Title: Rattus norvegicus Gga3 (ADP-ribosylation factor-binding protein GGA3)

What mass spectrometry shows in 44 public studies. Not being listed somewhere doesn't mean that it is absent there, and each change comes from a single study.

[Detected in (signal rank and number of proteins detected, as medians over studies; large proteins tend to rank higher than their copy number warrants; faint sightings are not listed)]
lateral septum — no. 710 of 3800 (1 study)
NR8383 cells — no. 940 of 6000 (1 study)
INS-1E cells — no. 2100 of 10000 (1 study)
brain — no. 1300 of 3200 (5 studies, 810 to 2100)
PC12 cells — no. 1000 of 1900 (1 study)
hippocampus — no. 1700 of 4600 (8 studies, middle half 1500 to 2100)
medial prefrontal cortex — no. 1700 of 4500 (1 study)
INS-1 832/13 cells — no. 1500 of 3200 (1 study)
spleen — no. 1300 of 2600 (1 study)
cerebral cortex — no. 1700 of 3900 (1 study)
medial amygdala — no. 1800 of 4500 (1 study)
visual cortex — no. 1200 of 1900 (1 study)
frontal cortex — no. 2200 of 5800 (2 studies, 2000 to 2400)
trigeminal ganglion — no. 2000 of 4800 (1 study)
cortical neurons — no. 2000 of 4700 (1 study)
kidney — no. 1600 of 2800 (2 studies)
neurointermediate lobe of pituitary — no. 2600 of 7400 (2 studies, 2000 to 3300)
heart primordium — no. 2600 of 7200 (1 study)
primitive heart tube — no. 2700 of 7100 (1 study)
cultured neuronal cells — no. 2500 of 6300 (1 study)
testis — no. 1700 of 2900 (1 study)
neocortex — no. 1900 of 3300 (1 study)
spinal cord — no. 2600 of 5700 (4 studies, 1200 to 3000)
heart — no. 2800 of 5400 (4 studies, 870 to 4300)
cerebellar white matter — no. 2700 of 4900 (1 study)
prostate — no. 2500 of 3900 (1 study)
nucleus accumbens — no. 3200 of 5900 (2 studies, 1700 to 4600)
cerebellum molecular layer — no. 3000 of 5100 (1 study)
lung — no. 3500 of 6400 (2 studies, 1300 to 5700)
left atrium — no. 3600 of 5600 (1 study)
right atrium — no. 3600 of 5700 (1 study)
right ventricle — no. 3600 of 5300 (1 study)
left ventricle — no. 3700 of 5400 (1 study)
cardiomyocytes — no. 3800 of 5500 (1 study)

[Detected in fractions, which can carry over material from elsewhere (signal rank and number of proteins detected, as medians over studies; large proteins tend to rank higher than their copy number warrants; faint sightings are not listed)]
INS-1E cells, cytoplasm — no. 1200 of 6800 (1 study)

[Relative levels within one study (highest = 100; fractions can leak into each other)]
brain 100, lung 40, spleen 36, kidney 30, down to liver 16
fractions of INS-1E cells: cytoplasm 100, whole 43, nucleus 10, membranes 6

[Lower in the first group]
neonatal rat ventricular myocytes in culture; Tbx18 transduction vs GFP transduction: 1.4-fold (n=5)

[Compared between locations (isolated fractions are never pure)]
Rattus norvegicus INS-1E cells; cytoplasm vs total lysate: 1.8-fold higher (n=3)
Rattus norvegicus INS-1E cells; membrane fraction vs total lysate: 8-fold lower (n=3)
Rattus norvegicus INS-1E cells; nucleus vs total lysate: 4.4-fold lower (n=3)
Rattus norvegicus; liver vs brain: 6.4-fold lower (n=8, technical repeats)